# Equus caballus AFDN (myeloid/lymphoid or mixed-lineage leukemia (trithorax homolog, Drosophila))

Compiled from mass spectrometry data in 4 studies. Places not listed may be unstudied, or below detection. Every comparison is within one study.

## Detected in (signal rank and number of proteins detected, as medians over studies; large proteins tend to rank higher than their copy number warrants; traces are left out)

  right ventricle | #1400 of 4600 (1 study)
  left ventricle | #1600 of 3600 (2 studies, 1400 to 1700)
  right atrium | #1700 of 3900 (2 studies, 1600 to 1900)
  endometrium | #1300 of 2000 (1 study)
  left atrium | #1800 of 3800 (2 studies, 1600 to 2100)
  superficial digital flexor tendon | #3000 of 4600 (1 study)